# Mitochondrial import inner membrane translocase subunit TIM14 (Dnajc19), Mus musculus

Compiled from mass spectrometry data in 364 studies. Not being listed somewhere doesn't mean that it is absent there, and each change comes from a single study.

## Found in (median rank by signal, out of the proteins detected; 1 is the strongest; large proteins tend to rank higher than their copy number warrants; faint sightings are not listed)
quadriceps muscle  rank 780 of 4200 (2 studies, 620 to 950)
blood myeloid cells  rank 960 of 6000 (1 study)
full-grown oocytes  rank 810 of 4200 (1 study)
mini-oocytes  rank 1000 of 6000 (1 study)
J774A.1 cells  rank 1100 of 5900 (1 study)
cardiomyocytes  rank 1200 of 5800 (2 studies, 1100 to 1300)
left ventricle  rank 1200 of 4700 (6 studies, 870 to 1600)
right ventricle  rank 1200 of 4800 (4 studies, 830 to 1500)
muscle-tendon junction  rank 1000 of 3400 (1 study)
Th17 cells  rank 1400 of 6000 (1 study)
cortex  rank 1500 of 6700 (1 study)
hepatoma cells  rank 2000 of 8600 (1 study)
CGR8 cells  rank 1600 of 6000 (1 study)
heart  rank 1400 of 4100 (25 studies, middle half 1100 to 1700)
heart left ventricle  rank 1400 of 4200 (3 studies, 940 to 1700)
late 2-cell embryo  rank 1600 of 5200 (2 studies, 1400 to 1800)
liver-recruited macrophages  rank 1500 of 4600 (1 study)
sperm  rank 1500 of 4200 (3 studies, 830 to 2100)
glomerulus  rank 1900 of 6300 (3 studies, 1400 to 3100)
skeletal muscle fibers  rank 1000 of 1800 (1 study)
late 1-cell embryo  rank 1700 of 5200 (2 studies, 1300 to 2100)
hepatocytes  rank 1700 of 5300 (4 studies, 790 to 2300)
B16-F10 cells  rank 2100 of 7400 (1 study)
gastrocnemius muscle  rank 1700 of 4700 (2 studies, 870 to 2500)
splenic red pulp macrophages  rank 2000 of 6400 (1 study)
kidney tubules  rank 1900 of 6100 (2 studies, 1400 to 2500)
left atrium  rank 1900 of 5300 (2 studies, 1000 to 2700)
heart infarct border zone  rank 1400 of 2900 (1 study)
MII oocytes  rank 1900 of 5200 (2 studies, 1700 to 2000)
soleus muscle  rank 1800 of 4900 (4 studies, 340 to 2300)
fibroblasts  rank 2400 of 7900 (1 study)
blastocyst  rank 1800 of 4400 (3 studies, 1600 to 2800)
subcutaneous adipose tissue  rank 2500 of 8700 (1 study)
right atrium  rank 2000 of 5500 (2 studies, 1000 to 3000)
spermatocytes  rank 2300 of 7000 (1 study)
brown adipose tissue  rank 1900 of 4700 (8 studies, middle half 1600 to 2000)
gonadal white adipocytes  rank 2400 of 7600 (1 study)
pancreatic cancer cells  rank 2300 of 7100 (1 study)
intestinal epithelial cells  rank 2400 of 7300 (1 study)
gastric epithelial cells  rank 1900 of 4400 (1 study)
oocytes  rank 1900 of 4700 (2 studies, 1600 to 2300)
pancreatic epithelial cells  rank 2100 of 5400 (1 study)
kidney  rank 2200 of 5900 (14 studies, middle half 2000 to 3000)
BV-2 cells  rank 2600 of 8100 (1 study)
visceral adipose tissue  rank 2700 of 8700 (1 study)
intestinal crypts  rank 1800 of 4100 (1 study)
Purkinje cells  rank 1500 of 2600 (1 study)
colon epithelial cells  rank 2500 of 6800 (3 studies, 1900 to 4400)
immortalized bone marrow-derived macrophages  rank 1800 of 3500 (3 studies, 1600 to 1900)
hypothalamus  rank 2500 of 6700 (4 studies, 2400 to 3400)
skeletal muscle  rank 1900 of 3800 (9 studies, middle half 1500 to 2300)
spermatogonia  rank 2400 of 5900 (2 studies, 2000 to 2700)
mIMCD-3 cells  rank 2200 of 5100 (2 studies, 1700 to 2700)
colon epithelium (Mus musculus with Citrobacter rodentium)  rank 2400 of 6300 (1 study)
jejunum  rank 2700 of 7600 (2 studies, 2600 to 2800)
Hepa 1-6 cells  rank 2400 of 6100 (2 studies, 1200 to 3700)
BMA3.1A7 cells  rank 2300 of 5500 (1 study)
cultured hippocampal neurons  rank 2100 of 4400 (1 study)
tendon  rank 1900 of 3600 (1 study)
hematopoietic progenitor cells  rank 2600 of 6600 (1 study)
small intestine epithelium  rank 2200 of 4900 (1 study)
cortical cultures (Mus musculus with Human alphaherpesvirus 1)  rank 2000 of 4100 (1 study)
liver  rank 2300 of 5300 (57 studies, middle half 1900 to 2800)
pancreatic cancer organoids  rank 2300 of 5100 (1 study)
primary hepatocytes  rank 2300 of 4900 (2 studies, 1900 to 2800)
tibialis anterior muscle  rank 1800 of 3000 (1 study)
pancreatic islets  rank 3000 of 8400 (3 studies, 1900 to 5000)
cortical cultures  rank 2200 of 4200 (1 study)
Y1 cells  rank 2000 of 3400 (1 study)
RAW264.7 cells  rank 2500 of 5700 (2 studies, 2100 to 3000)
diaphragm  rank 2600 of 6100 (1 study)
cultured microglia  rank 2800 of 7000 (1 study)
pluripotent stem cells  rank 2800 of 7000 (1 study)
pancreas  rank 3000 of 7400 (2 studies)
embryo  rank 2500 of 5400 (2 studies, 1500 to 3500)
intestine  rank 3100 of 7600 (3 studies, 2500 to 3300)
lung fibroblasts  rank 3000 of 7100 (1 study)
ML-1 cells  rank 3000 of 7000 (1 study)
epididymal white adipose tissue  rank 2800 of 6200 (3 studies, 2200 to 3900)
peritoneal macrophages  rank 3000 of 6800 (1 study)
embryonic cerebral cortex  rank 2900 of 6200 (2 studies, 2600 to 3200)
gastruloids  rank 2700 of 5000 (1 study)
lymph node T cells  rank 3200 of 7000 (1 study)
embryonic stem cells  rank 2700 of 5200 (17 studies, middle half 2100 to 3000)
alveolar type 2 cells  rank 2300 of 3700 (1 study)
primary neurons  rank 3700 of 9200 (1 study)
C2C12 myotubes  rank 2800 of 5300 (2 studies, 2100 to 3500)
round spermatids  rank 3000 of 6100 (2 studies, 2800 to 3200)
ventral tegmental area  rank 2200 of 3200 (1 study)
cortical neurons  rank 3100 of 6500 (4 studies, 2400 to 3500)
prefrontal cortex  rank 3000 of 6200 (3 studies, 2700 to 3300)
bone marrow-derived macrophages  rank 3100 of 6300 (6 studies, 2100 to 4600)
hippocampus  rank 3000 of 6000 (10 studies, middle half 1900 to 3900)
CD4+ T cells  rank 3300 of 7100 (6 studies, 2500 to 4100)
small cell lung cancer cells  rank 3000 of 5700 (1 study)
cancer-associated fibroblasts  rank 2900 of 5500 (1 study)
muscle  rank 2300 of 3500 (1 study)
brain  rank 3200 of 6400 (16 studies, middle half 2900 to 3600)
macrophages  rank 2900 of 5500 (2 studies, 2700 to 3200)
submandibular gland  rank 2500 of 3900 (1 study)
retina  rank 2900 of 5300 (4 studies, 2100 to 3400)
spleen  rank 3700 of 8500 (4 studies, 3400 to 5300)
Neuro-2a cells  rank 3500 of 7200 (2 studies, 3000 to 4000)
CD8+ T cells  rank 3300 of 6600 (9 studies, middle half 2700 to 3700)
sublingual gland  rank 2600 of 3900 (1 study)
tenocytes  rank 3300 of 6200 (1 study)
GT1-7 cells  rank 2500 of 3700 (1 study)
B16 cells  rank 3100 of 5600 (1 study)
testis  rank 3600 of 7200 (5 studies, 3200 to 5800)
T cells  rank 3500 of 6800 (2 studies, 2700 to 4200)
kidney medullary cells  rank 2800 of 4200 (1 study)
spinal cord neural stem cells  rank 3100 of 5400 (1 study)
cerebral cortex  rank 3500 of 6800 (5 studies, 2400 to 4500)
NIH-3T3 cells  rank 3000 of 4900 (5 studies, 1800 to 4200)
cerebellum  rank 3500 of 6700 (4 studies, 3400 to 4300)
pelvis  rank 3400 of 6100 (1 study)
thalamus  rank 4100 of 8800 (1 study)
adipose tissue  rank 3500 of 6500 (1 study)
colon  rank 4200 of 8800 (3 studies, 4100 to 5200)
striatum  rank 3800 of 7200 (4 studies, 2600 to 4500)
stomach  rank 4000 of 8000 (2 studies, 3700 to 4200)
blood progenitor cells  rank 4100 of 8300 (1 study)
bEnd.3 cells  rank 3300 of 5300 (2 studies, 3000 to 3600)
cytotoxic T cells  rank 3500 of 6000 (1 study)
ovary  rank 4100 of 7900 (1 study)
peritoneal exudate cells  rank 3200 of 4700 (1 study)
sciatic nerve  rank 3500 of 5800 (2 studies, 2800 to 4200)
Ba/F3 cells  rank 3300 of 4900 (1 study)
olfactory bulb  rank 3300 of 5200 (2 studies, 2400 to 4300)
head  rank 3500 of 5800 (1 study)
brain endothelial cells  rank 4000 of 7200 (1 study)
LM3 cells  rank 3600 of 5800 (1 study)
spinal cord stem cell cultures  rank 3300 of 4900 (1 study)
microglia  rank 3600 of 6000 (3 studies, 3500 to 4800)
activated splenocytes  rank 3400 of 5000 (1 study)
embryo head  rank 4100 of 7400 (1 study)
small intestine  rank 4000 of 6900 (1 study)
embryonic fibroblasts  rank 4000 of 6700 (15 studies, middle half 2800 to 4300)
mast cells  rank 3900 of 6600 (1 study)
B cells  rank 4200 of 7200 (2 studies, 3800 to 4700)
somites  rank 4400 of 7500 (1 study)
posterior presomitic mesoderm  rank 4400 of 7400 (1 study)
primary myoblasts  rank 4000 of 6000 (1 study)
γδT17 cells  rank 4100 of 6100 (1 study)
hippocampal neurons  rank 4800 of 8000 (1 study)
lung  rank 5000 of 8400 (3 studies, 4000 to 5100)
anterior presomitic mesoderm  rank 4800 of 7500 (1 study)
Th2 cells  rank 4700 of 7200 (1 study)
astrocytes  rank 4600 of 6800 (2 studies, 4200 to 5100)
activated B cells  rank 5000 of 7800 (2 studies, 4200 to 5800)
spinal cord macrophages  rank 5400 of 8400 (1 study)
thymus  rank 5300 of 7900 (2 studies, 5100 to 5500)
MIN6 cells  rank 5800 of 8300 (1 study)

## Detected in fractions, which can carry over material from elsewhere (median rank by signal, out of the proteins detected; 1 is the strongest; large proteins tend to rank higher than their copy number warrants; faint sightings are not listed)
brown adipocytes, mitochondria  rank 360 of 3200 (1 study)
brown adipose tissue, mitochondria  rank 430 of 2900 (2 studies, 100 to 760)
heart, membranes  rank 530 of 2700 (1 study)
heart, mitochondria  rank 400 of 1400 (3 studies, 300 to 400)
GT1-7 cells, mitochondria  rank 660 of 3400 (1 study)
liver, mitochondria  rank 550 of 2200 (2 studies, 410 to 690)
GT1-7 cells, light organelle pellet  rank 740 of 3500 (1 study)
heart left ventricle, soluble fraction  rank 1600 of 5500 (1 study)
mesothelial cells, membranes  rank 1700 of 6000 (1 study)

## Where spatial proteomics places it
mitochondrion  E14TG2a cells

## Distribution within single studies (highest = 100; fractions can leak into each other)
right ventricle 100, left ventricle 90, left atrium 28, right atrium 21
skeletal muscle 100, muscle-tendon junction 81, tendon 33
BV-2 cells 100, cultured microglia 64, microglia 17
kidney 100, liver 92, brain 50
fractions of neural stem cells: nucleus 100, cytosol 46, whole 45
fractions of 4T1 cells: motile vesicles 100, blebbisomes 59, 2800 g pellet 45, large extracellular vesicles 8, down to small extracellular vesicles 1

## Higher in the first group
primary B cells from mouse lymph nodes, activated in culture | LPS + IL-4 stimulation vs naive | 7.2-fold (n=3)
CD19+ B cells sorted from lymph nodes of adult C57BL/6 mice | LPS and IL-4 (24 h) vs naive | 1.6-fold (n=3)
B cells purified from lymph nodes of adult C57BL/6 mice | anti-CD40 + IL-4 (40 h) vs naive | 2.5-fold (n=3)
B cells purified from lymph nodes of adult C57BL/6 mice | anti-IgM (40 h) vs naive | 2-fold (n=3)
B cells purified from lymph nodes of adult C57BL/6 mice | anti-IgM + anti-CD40 (40 h) vs naive | 1.7-fold (n=3)
B cells purified from lymph nodes of adult C57BL/6 mice | anti-IgM + anti-CD40 + IL-4 (40 h) vs naive | 2-fold (n=3)
B cells purified from lymph nodes of adult C57BL/6 mice | anti-IgM + IL-4 (40 h) vs naive | 1.8-fold (n=3)
mouse embryonic fibroblasts and early iPSC colonies during reprogramming with Yamanaka factors | CYLD-deficient vs wild-type, day 3 of reprogramming | 2.2-fold (n=3)
mouse embryonic fibroblasts and early iPSC colonies during reprogramming with Yamanaka factors | CYLD-deficient vs wild-type, day 4 of reprogramming | 1.8-fold (n=3)
immortalized mouse embryonic fibroblasts | Lonp1 siRNA knockdown (48 h) vs non-targeting siRNA | quantified only in LONP1 KD (n=3)
mouse EPP2 pancreatic cancer cells with doxycycline-induced Cas9 | Elp3 knockout vs control, both with 50 nM rapamycin | 1.6-fold (n=5)
ultrapure mitochondria isolated from hearts of 17-week-old mice | Ssbp1 knockout vs control | 1.5-fold (n=5)
kidney of C57BL/6J mice | 4 weeks vs 1 week of age | 1.8-fold (n=10)
mitochondria isolated from liver of adult C3H/HeJ mice | DEN-induced tumor vs saline-treated liver | 1.5-fold (n=8)
liver tissue of adult male C57BL/6N mice on a chow diet | IMT vs vehicle, both on a chow diet | 1.9-fold (n=3)
liver tissue of adult male C57BL/6N mice on a high-fat diet | IMT vs vehicle, both on a high-fat diet | 1.9-fold (n=3)
ultrapure mitochondria isolated from liver of adult male C57BL/6N mice on a chow diet | IMT vs vehicle, both on a chow diet | 1.9-fold (n=3)
ultrapure mitochondria isolated from liver of adult male C57BL/6N mice on a high-fat diet | IMT vs vehicle, both on a high-fat diet | 1.7-fold (n=3)
liver of mice | liver-specific Lonp1 knockout vs wild type | 1.5-fold (n=3)
mouse NIH/3T3 fibroblasts | cycloheximide vs control | 2.2-fold (n=4)
oocytes isolated from mouse ovaries | postnatal day 15 vs day 10 | 2.4-fold (n=6)
YFP-high sorted Purkinje neurons of mice | Mfn2 knockout vs control, at 8 weeks | 1.8-fold (n=3)
sorted male germ cells from mouse testis | zygotene vs leptotene spermatocytes | 1.6-fold (n=3)
subcutaneous white adipose tissue of male C57BL/6J mice | cold (5 °C) vs thermoneutral (30 °C), 3 weeks | 1.9-fold (n=5)

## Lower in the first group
membrane fraction of bone marrow cells from INR leukemic mice co-cultured with bone marrow endothelial cells | Compound 27 Elovl1 inhibitor (7 days) vs vehicle | 2.1-fold (n=3)
in vitro activated cytotoxic T lymphocytes from mouse, maintained in IL-2 | Usp30 knockout vs wild type, IL-2 maintained | 3.7-fold (n=4)
in vitro activated cytotoxic T lymphocytes from mouse, maintained in IL-2 | Usp30 knockout vs wild type, both restimulated with anti-CD3 for 4.5 h | 3.8-fold (n=4)
in vitro activated cytotoxic T lymphocytes from mouse, maintained in IL-2 | Usp30 knockout vs wild type, both restimulated with anti-CD3 for 4.5 h plus cycloheximide | 7-fold (n=4)
female 1.8 XX mouse embryonic stem cells | XO vs XX wild type | quantified only in XX wild type (n=6)
hearts of 26-day-old Bud23 fl/fl mice | Bud23 knockout (Mck-Cre) vs Cre-negative littermate control | 1.7-fold (n=3)
heart tissue of mice | heterozygous Chchd10 mutant knock-in vs wild type | 1.7-fold (n=4)
hearts of mice | AAV wild-type Rbm20 vs PBS, in wild-type mice | 1.3-fold (n=4)
kidney of adult mice | unilateral ureteral obstruction vs sham operation | 2.3-fold (n=5)
cytoplasmic fraction of livers from 3-month-old C57BL/6 mice | hepatocyte-specific Atg7 knockout vs control | 1.5-fold
quiescent primary lung fibroblasts from mice, grown to confluence in culture | 32 °C vs 37 °C, both in 350 mOsm/l medium | 1.5-fold (n=2)
mouse NIH-3T3 fibroblasts | valinomycin with oleic acid vs valinomycin alone | quantified only in Valinomycin (n=3)
oocytes isolated from mouse ovaries | postnatal day 5 vs day 2 | 2.8-fold (n=6)
RAW264.7-Dox-Cas9 mouse macrophage cells with Cas9 induced by doxycycline | LPS vs untreated, in ROSA control knockout cells | 1.6-fold (n=3)

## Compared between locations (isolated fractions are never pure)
extracellular vesicles from mouse 4T1 breast cancer cells | MoVes vs small EVs | 210-fold higher (n=3)
extracellular vesicles from mouse 4T1 breast cancer cells | MoVes vs large EVs | 11-fold higher (n=3)
Mus musculus | kidney vs brain | 1.9-fold higher (n=2)
Mus musculus nuclear extract | kidney vs liver, ZT7 | 1.7-fold higher (n=3)
heart tissue of mice | left atrium vs left ventricle | 3.2-fold lower (n=3)
Mus musculus mitochondria | liver vs heart | 1.7-fold lower (n=5)
Mus musculus | liver vs brain | 1.8-fold higher (n=2)
Mus musculus nuclear extract | lung vs liver, ZT10 | 4.8-fold lower (n=3)
mouse neural stem cells | nucleus vs whole cell input | 2.2-fold higher (n=4)
mouse neural stem cells | nucleus vs cytosol | 2.2-fold higher (n=4)
heart tissue of mice | right atrium vs right ventricle | 4.6-fold lower (n=3)
soleus muscle of mice, dissected into parts | tendon vs central muscle | 3-fold lower (n=4)
soleus muscle of mice, dissected into parts | tendon vs muscle-tendon junction | 2.5-fold lower (n=4)

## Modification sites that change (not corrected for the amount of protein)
S70 phosphorylation (Q9CQV7): mouse Ba/F3 cells expressing FLT3-ITD with the insertion in the juxtamembrane domain | quizartinib (24 h) vs untreated | 1.8-fold higher (n=4)